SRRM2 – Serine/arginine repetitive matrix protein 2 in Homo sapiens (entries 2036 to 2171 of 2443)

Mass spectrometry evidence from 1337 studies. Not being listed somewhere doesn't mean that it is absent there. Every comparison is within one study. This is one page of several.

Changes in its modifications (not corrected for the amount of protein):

S746 phosphorylation (Q9UQ35): human pluripotent stem cells differentiating into cerebral organoids | 4 days vs 0 min of differentiation | 2.5× lower (n=4)
S746 phosphorylation (Q9UQ35): human pluripotent stem cells differentiating into cerebral organoids | 8 days vs 0 min of differentiation | 2.4× lower (n=4)
S759 and/or S761 and/or S764 phosphorylation (Q9UQ35): human skin-derived mast cells cultured from skin | SCF (8 min) vs untreated | quantified only in SCF 8 min (n=3)
S759 and/or S761 and/or S764 phosphorylation (Q9UQ35): human skin-derived mast cells cultured from skin | SCF (30 min) vs untreated | quantified only in SCF 30 min (n=3)
S759 and/or S761 and/or S764 phosphorylation (Q9UQ35): human skin-derived mast cells cultured from foreskin tissue | SCF (8 min) vs untreated | quantified only in SCF 8 min (n=3)
S759 and/or S761 and/or S764 phosphorylation (Q9UQ35): human skin-derived mast cells cultured from foreskin tissue | SCF (30 min) vs untreated | quantified only in SCF 30 min (n=3)
S763 phosphorylation (Q9UQ35): human 59M ovarian cancer cells | carboplatin vs untreated, control siRNA | 4.9× higher (n=4)
S764 phosphorylation (Q9UQ35): human 59M ovarian cancer cells | CT45 siRNA vs control siRNA, untreated | 3.2× higher (n=4)
S771 phosphorylation (Q9UQ35): human MM.1S multiple myeloma cells | z-VAD-FMK added to carfilzomib vs carfilzomib alone | 6.5× higher (n=3)
S774 phosphorylation (Q9UQ35): human BL-2 Burkitt lymphoma cells | 30 min anti-IgM stimulation vs unstimulated, both with DMSO solvent | 1.4× higher (n=2)
S778 phosphorylation (Q9UQ35): human 59M ovarian cancer cells | CT45 siRNA vs control siRNA, carboplatin | 1.5× higher (n=4)
S778 phosphorylation (Q9UQ35): human Jurkat T cells | activation for 6 h vs unstimulated | 1.6× higher (n=3)
S778 phosphorylation (Q9UQ35): human retinal pigment epithelial cells | USP7 inhibitor (2 h) vs untreated | 1.3× lower (n=3)
S778 phosphorylation (Q9UQ35): human retinal pigment epithelial cells | USP7 inhibitor (4 h) vs untreated | 1.4× lower (n=2)
S778 phosphorylation (Q9UQ35): human RPE-1 retinal pigment epithelial cells | DYRK1A(WT)-SFB overexpression vs parental | 1.8× higher (n=4)
S778 phosphorylation (Q9UQ35): human RPE-1 retinal pigment epithelial cells | kinase-dead DYRK1A(K188R)-SFB vs wild-type DYRK1A-SFB overexpression | 1.7× lower (n=4)
S778 phosphorylation (Q9UQ35): differentiated human SGBS adipocytes at day 12 vs human SGBS preadipocytes | differentiated adipocytes (solvent) vs preadipocytes | 2.9× lower (n=4)
S780 phosphorylation (Q9UQ35): human retinal pigment epithelial cells | USP7 inhibitor (4 h) vs untreated | 1.4× lower (n=2)
S780 phosphorylation (Q9UQ35): differentiated human SGBS adipocytes at day 12 | 2 µM rosiglitazone vs solvent control | 1.6× higher (n=4)
S780 phosphorylation (Q9UQ35): human SW837 colorectal cancer cells | MRTX1257 (24 h) vs DMSO | 1.5× higher (n=4)
S782 phosphorylation (Q9UQ35): human liver cancer cells | PIM3 overexpression vs control | 2.4× lower (n=3)
S782 phosphorylation (Q9UQ35): human retinal pigment epithelial cells | USP7 inhibitor (2 h) vs untreated | 1.5× lower (n=3)
S782 phosphorylation (Q9UQ35): human retinal pigment epithelial cells | USP7 inhibitor (4 h) vs untreated | 1.6× lower (n=2)
S782 phosphorylation (Q9UQ35): human retinal pigment epithelial cells | okadaic acid vs untreated | 1.4× lower (n=3)
S782 phosphorylation (Q9UQ35): human RPE1 epithelial cells | DYRK1B-SFB overexpression (doxycycline, 36 h) vs DYRK1B control line | 1.3× lower (n=2)
S782 phosphorylation (Q9UQ35): human RPE-1 retinal pigment epithelial cells | DYRK1A(WT)-SFB overexpression vs parental | 1.3× higher (n=4)
S782 phosphorylation (Q9UQ35): human SW837 colorectal cancer cells | MRTX1257 (72 h) vs DMSO | 3× higher (n=4)
S782 phosphorylation (Q9UQ35): human U2OS cells | roscovitine (10 µM, 48 h) vs DMSO | 1.7× lower (n=3)
S783 phosphorylation (Q9UQ35): human BT-474 cells | 10% serum (10 min) vs untreated | 1.6× lower (n=4)
S783 phosphorylation (Q9UQ35): human cardiac myocytes (HCM) in culture | 10% serum (10 min) vs untreated | 30× lower (n=4)
S783 phosphorylation (Q9UQ35): human coronary artery endothelial cells in culture | VEGFA (15 min) vs untreated | 3.6× lower (n=4)
S783 phosphorylation (Q9UQ35): human DLD-1 cells | 10% serum (10 min) vs untreated | 2.7× lower (n=4)
S783 phosphorylation (Q9UQ35): human NCI-H358 lung cancer cells | MRTX1257 (24 h) vs DMSO | 1.8× higher (n=4)
S783 phosphorylation (Q9UQ35): human NCI-H358 lung cancer cells | MRTX1257 (72 h) vs DMSO | 1.5× higher (n=4)
S783 phosphorylation (Q9UQ35): human HaCaT cells | 10% serum (10 min) vs untreated | 2× lower (n=4)
S783 phosphorylation (Q9UQ35): human HepG2 cells | 10% serum (10 min) vs untreated | 1.5× lower (n=4)
S783 phosphorylation (Q9UQ35): human MIA PaCa-2 pancreatic cancer cells | MRTX1257 (24 h) vs DMSO | 1.3× higher (n=4)
S783 phosphorylation (Q9UQ35): human ML-1 cells | 10% serum (10 min) vs untreated | 1.9× lower (n=4)
S783 phosphorylation (Q9UQ35): human OVCAR5 ovarian cancer cells | cisplatin for 24 h vs untreated, V5-CT45 cells | 1.6× higher (n=4)
S783 phosphorylation (Q9UQ35): human OVCAR-8 ovarian cancer cells | brigatinib (2.5 µM, 24 h) vs untreated | 1.9× higher (n=3)
S783 phosphorylation (Q9UQ35): human retinal pigment epithelial cells | USP7 inhibitor (2 h) vs untreated | 2.8× lower (n=3)
S783 phosphorylation (Q9UQ35): human retinal pigment epithelial cells | USP7 inhibitor (4 h) vs untreated | 2.8× lower (n=2)
S783 phosphorylation (Q9UQ35): human retinal pigment epithelial cells | okadaic acid vs untreated | 3.5× lower (n=3)
S783 phosphorylation (Q9UQ35): human RPE-1 retinal pigment epithelial cells | DYRK1A(WT)-SFB overexpression vs parental | 1.8× higher (n=4)
S783 phosphorylation (Q9UQ35): human RPE-1 retinal pigment epithelial cells | kinase-dead DYRK1A(K188R)-SFB vs wild-type DYRK1A-SFB overexpression | 1.9× lower (n=4)
S783 phosphorylation (Q9UQ35): differentiated human SGBS adipocytes at day 12 vs human SGBS preadipocytes | differentiated adipocytes (solvent) vs preadipocytes | 1.9× lower (n=4)
S783 phosphorylation (Q9UQ35): human pluripotent stem cells differentiating into cerebral organoids | 4 days vs 0 min of differentiation | 1.4× lower (n=4)
S783 phosphorylation (Q9UQ35): human pluripotent stem cells differentiating into cerebral organoids | 8 days vs 0 min of differentiation | 1.4× lower (n=4)
S783 phosphorylation (Q9UQ35): human SW-480 colorectal adenocarcinoma cells | LB-100 (4 µM, 12 h) vs untreated | 2.3× lower (n=4)
S783 phosphorylation (Q9UQ35): human SW837 colorectal cancer cells | MRTX1257 (72 h) vs DMSO | 2.1× higher (n=4)
S783 phosphorylation (Q9UQ35): CMAS knockout THP-1 macrophages stimulated with LPS | lipid-tethered Siglec-9 glycopolypeptide vs vehicle, both with LPS for 5 min | 2.2× lower (n=3)
S783 phosphorylation (Q9UQ35): human U251 glioblastoma cells | 10 µM ALGERNON (72 h) vs untreated | 1.9× higher (n=4)
S790 and/or T792 phosphorylation (Q9UQ35): human retinal pigment epithelial cells | okadaic acid vs untreated | 1.3× lower (n=3)
S799 phosphorylation (Q9UQ35): human retinal pigment epithelial cells | USP7 inhibitor (4 h) vs untreated | 1.4× lower (n=2)
S799 phosphorylation (Q9UQ35): human retinal pigment epithelial cells | okadaic acid vs untreated | 1.4× lower (n=3)
S799 phosphorylation (Q9UQ35): human pluripotent stem cells differentiating into cerebral organoids | 8 days vs 0 min of differentiation | 1.6× lower (n=4)
S801 phosphorylation (Q9UQ35): human retinal pigment epithelial cells | okadaic acid vs untreated | 1.5× lower (n=3)
S802 phosphorylation (Q9UQ35): human retinal pigment epithelial cells | USP7 inhibitor (4 h) vs untreated | 1.4× lower (n=2)
S802 phosphorylation (Q9UQ35): human retinal pigment epithelial cells | okadaic acid vs untreated | 1.5× lower (n=3)
S802 phosphorylation (Q9UQ35): human pluripotent stem cells differentiating into cerebral organoids | 8 days vs 0 min of differentiation | 1.3× lower (n=4)
S817 phosphorylation (Q9UQ35): human SW837 colorectal cancer cells | MRTX1257 (72 h) vs DMSO | 2.9× higher (n=4)
S818 phosphorylation (Q9UQ35): human Jurkat T cells | activation for 6 h vs unstimulated | 2.9× higher (n=3)
S819 phosphorylation (Q9UQ35): human pluripotent stem cells differentiating into cerebral organoids | 4 days vs 0 min of differentiation | 1.6× lower (n=4)
S819 phosphorylation (Q9UQ35): human pluripotent stem cells differentiating into cerebral organoids | 8 days vs 0 min of differentiation | 1.6× lower (n=4)
S820 phosphorylation (Q9UQ35): human NCI-H358 lung cancer cells | MRTX1257 (24 h) vs DMSO | 1.6× higher (n=4)
S820 phosphorylation (Q9UQ35): human Jurkat T cells | activation for 6 h vs unstimulated | 2.4× higher (n=3)
S820 phosphorylation (Q9UQ35): human MIA PaCa-2 pancreatic cancer cells | MRTX1257 (24 h) vs DMSO | 1.6× higher (n=4)
S820 phosphorylation (Q9UQ35): human retinal pigment epithelial cells | okadaic acid vs untreated | 1.6× lower (n=3)
S820 phosphorylation (Q9UQ35): human pluripotent stem cells differentiating into cerebral organoids | 4 days vs 0 min of differentiation | 1.5× lower (n=4)
S820 phosphorylation (Q9UQ35): human pluripotent stem cells differentiating into cerebral organoids | 8 days vs 0 min of differentiation | 1.8× lower (n=4)
S820 phosphorylation (Q9UQ35): human SW837 colorectal cancer cells | MRTX1257 (72 h) vs DMSO | 2.8× higher (n=4)
S834 phosphorylation (Q9UQ35): human foreskin fibroblast HFF-1 cells | monkeypox virus infection (24 h) vs mock | quantified only in MPXV 24 h (n=5)
S837 phosphorylation (Q9UQ35): human Jurkat T cells | activation for 18 h vs unstimulated | 3.1× lower (n=3)
S838 phosphorylation (Q9UQ35): human retinal pigment epithelial cells | USP7 inhibitor (2 h) vs untreated | 1.4× lower (n=3)
S838 phosphorylation (Q9UQ35): human retinal pigment epithelial cells | USP7 inhibitor (4 h) vs untreated | 1.4× lower (n=2)
S838 phosphorylation (Q9UQ35): human retinal pigment epithelial cells | okadaic acid vs untreated | 1.4× lower (n=3)
S839 phosphorylation (Q9UQ35): human retinal pigment epithelial cells | USP7 inhibitor (2 h) vs untreated | 1.4× lower (n=3)
S839 phosphorylation (Q9UQ35): human retinal pigment epithelial cells | USP7 inhibitor (4 h) vs untreated | 1.4× lower (n=2)
S839 phosphorylation (Q9UQ35): human retinal pigment epithelial cells | okadaic acid vs untreated | 1.4× lower (n=3)
S846 phosphorylation (Q9UQ35): human 5637 bladder cancer cells | hypoxia and glucose deprivation vs normoxia and glucose-replete | 2.8× lower (n=3)
S846 phosphorylation (Q9UQ35): human A549-ACE2 cells | SARS-CoV-2 infection (24 h) vs mock | 2.1× higher (n=3)
S846 phosphorylation (Q9UQ35): human foreskin fibroblast HFF-1 cells | monkeypox virus infection (24 h) vs mock | 1.8× higher (n=5)
S846 phosphorylation (Q9UQ35): human retinal pigment epithelial cells | USP7 inhibitor (2 h) vs untreated | 1.5× higher (n=3)
S846 phosphorylation (Q9UQ35): human retinal pigment epithelial cells | USP7 inhibitor (4 h) vs untreated | 1.4× higher (n=2)
S846 phosphorylation (Q9UQ35): differentiated human SGBS adipocytes at day 12 | 2 µM rosiglitazone vs solvent control | 3.1× lower (n=4)
S854 phosphorylation (Q9UQ35): human 5637 bladder cancer cells | hypoxia and glucose deprivation vs normoxia and glucose-replete | 1.7× higher (n=3)
S854 phosphorylation (Q9UQ35): human foreskin fibroblast HFF-1 cells | monkeypox virus infection (24 h) vs mock | 1.9× higher (n=5)
S854 phosphorylation (Q9UQ35): human RPE-1 retinal pigment epithelial cells | kinase-dead DYRK1A(K188R)-SFB vs wild-type DYRK1A-SFB overexpression | 3× lower (n=4)
S854 phosphorylation (Q9UQ35): human T24 bladder cancer cells | hypoxia and glucose deprivation vs normoxia and glucose-replete | 1.8× higher (n=3)
S857 phosphorylation (Q9UQ35): human 59M ovarian cancer cells | CT45 siRNA vs control siRNA, untreated | 1.5× higher (n=4)
S857 phosphorylation (Q9UQ35): human 59M ovarian cancer cells | CT45 siRNA vs control siRNA, carboplatin | 1.7× higher (n=4)
S857 phosphorylation (Q9UQ35): mononuclear cells from acute myeloid leukemia patient blood, snap-frozen | overnight delay vs direct processing, both snap-frozen | 4.3× lower (n=2)
S857 phosphorylation (Q9UQ35): human MIA PaCa-2 pancreatic cancer cells | MRTX1257 (24 h) vs DMSO | 1.4× higher (n=4)
S857 phosphorylation (Q9UQ35): human retinal pigment epithelial cells | okadaic acid vs untreated | 1.4× lower (n=3)
S857 phosphorylation (Q9UQ35): human SW-480 colorectal adenocarcinoma cells | LB-100 (4 µM, 12 h) vs untreated | 1.5× lower (n=4)
S864 phosphorylation (Q9UQ35): human 59M ovarian cancer cells | CT45 siRNA vs control siRNA, carboplatin | 13× lower (n=4)
S864 phosphorylation (Q9UQ35): human foreskin fibroblast HFF-1 cells | monkeypox virus infection (24 h) vs mock | 3× lower (n=5)
S871 phosphorylation (Q9UQ35): human 59M ovarian cancer cells | CT45 siRNA vs control siRNA, carboplatin | 4× higher (n=4)
S871 phosphorylation (Q9UQ35): human foreskin fibroblast HFF-1 cells | monkeypox virus infection (24 h) vs mock | 1.6× higher (n=5)
S871 phosphorylation (Q9UQ35): human retinal pigment epithelial cells | USP7 inhibitor (2 h) vs untreated | 1.8× lower (n=3)
S871 phosphorylation (Q9UQ35): human retinal pigment epithelial cells | USP7 inhibitor (4 h) vs untreated | 1.9× lower (n=2)
S871 phosphorylation (Q9UQ35): human retinal pigment epithelial cells | okadaic acid vs untreated | 1.9× higher (n=3)
S871 phosphorylation (Q9UQ35): human SW-480 colorectal adenocarcinoma cells | LB-100 (4 µM, 12 h) vs untreated | 1.6× lower (n=4)
S875 phosphorylation (Q9UQ35): human 59M ovarian cancer cells | CT45 siRNA vs control siRNA, carboplatin | 3.7× higher (n=4)
S875 phosphorylation (Q9UQ35): human PANC-1 pancreatic carcinoma cells | vvDD-IL2 vaccinia virus infection vs mock | 1.3× higher (n=4)
S875 phosphorylation (Q9UQ35): human retinal pigment epithelial cells | USP7 inhibitor (2 h) vs untreated | 1.8× lower (n=3)
S875 phosphorylation (Q9UQ35): human retinal pigment epithelial cells | USP7 inhibitor (4 h) vs untreated | 2× lower (n=2)
S875 phosphorylation (Q9UQ35): human retinal pigment epithelial cells | okadaic acid vs untreated | 1.6× higher (n=3)
S875 phosphorylation (Q9UQ35): human SW837 colorectal cancer cells | MRTX1257 (72 h) vs DMSO | 1.4× lower (n=4)
S876 phosphorylation (Q9UQ35): human 59M ovarian cancer cells | CT45 siRNA vs control siRNA, carboplatin | 2.6× higher (n=4)
S876 phosphorylation (Q9UQ35): human retinal pigment epithelial cells | USP7 inhibitor (2 h) vs untreated | 2.8× lower (n=3)
S876 phosphorylation (Q9UQ35): human retinal pigment epithelial cells | USP7 inhibitor (4 h) vs untreated | 3.6× lower (n=2)
S876 phosphorylation (Q9UQ35): human retinal pigment epithelial cells | okadaic acid vs untreated | 1.4× lower (n=3)
S876 phosphorylation (Q9UQ35): human RPE1 epithelial cells | DYRK1B-SFB overexpression (doxycycline, 36 h) vs DYRK1B control line | 1.7× lower (n=2)
S876 phosphorylation (Q9UQ35): differentiated human SGBS adipocytes at day 12 vs human SGBS preadipocytes | differentiated adipocytes (solvent) vs preadipocytes | 1.6× lower (n=4)
S876 phosphorylation (Q9UQ35): human pluripotent stem cells differentiating into cerebral organoids | 4 days vs 0 min of differentiation | 2.4× lower (n=4)
S876 phosphorylation (Q9UQ35): human SW-480 colorectal adenocarcinoma cells | LB-100 (4 µM, 12 h) vs untreated | 1.5× lower (n=4)
S876 phosphorylation (Q9UQ35): human SW837 colorectal cancer cells | MRTX1257 (72 h) vs DMSO | 1.4× lower (n=4)
S890 phosphorylation (Q9UQ35): human DLD-1 cells | 10% serum (10 min) vs untreated | 86× lower (n=4)
S890 phosphorylation (Q9UQ35): human HaCaT cells | 10% serum (10 min) vs untreated | 55× lower (n=4)
S892 phosphorylation (Q9UQ35): human OVCAR5 ovarian cancer cells | cisplatin for 24 h vs untreated, V5 control cells | 1.8× lower (n=4)
S895 phosphorylation (Q9UQ35): human DLD-1 cells | 10% serum (10 min) vs untreated | 81× lower (n=4)
S895 phosphorylation (Q9UQ35): human HaCaT cells | 10% serum (10 min) vs untreated | 34× lower (n=4)
S901 phosphorylation (Q9UQ35): human 59M ovarian cancer cells | CT45 siRNA vs control siRNA, untreated | 3.8× higher (n=4)
S901 phosphorylation (Q9UQ35): human 59M ovarian cancer cells | CT45 siRNA vs control siRNA, carboplatin | 3× higher (n=4)
S901 phosphorylation (Q9UQ35): human DLD-1 cells | 10% serum (10 min) vs untreated | 22× lower (n=4)
S901 phosphorylation (Q9UQ35): human foreskin fibroblast HFF-1 cells | monkeypox virus infection (24 h) vs mock | 1.7× higher (n=5)
S908 phosphorylation (Q9UQ35): human NCI-H358 lung cancer cells | MRTX1257 (72 h) vs DMSO | 1.5× higher (n=4)
S908 phosphorylation (Q9UQ35): human foreskin fibroblast HFF-1 cells | monkeypox virus infection (12 h) vs mock | 2.1× lower (n=5)
S908 phosphorylation (Q9UQ35): human MIA PaCa-2 pancreatic cancer cells | MRTX1257 (24 h) vs DMSO | 2.1× higher (n=4)
S908 phosphorylation (Q9UQ35): human retinal pigment epithelial cells | USP7 inhibitor (4 h) vs untreated | 1.6× lower (n=2)
S908 phosphorylation (Q9UQ35): human retinal pigment epithelial cells | okadaic acid vs untreated | 1.3× lower (n=3)
S908 phosphorylation (Q9UQ35): human skin-derived mast cells cultured from skin | SCF (30 min) vs untreated | 1.8× lower (n=3)
S908 phosphorylation (Q9UQ35): human skin-derived mast cells cultured from foreskin tissue | SCF (30 min) vs untreated | 1.8× lower (n=3)
S908 and/or S912 and/or S913 phosphorylation (Q9UQ35): human U2OS cells | SP600125 (10 µM, 48 h) vs DMSO | 1.4× higher (n=3)
S910 phosphorylation (Q9UQ35): human 59M ovarian cancer cells | CT45 siRNA vs control siRNA, untreated | 2.2× higher (n=4)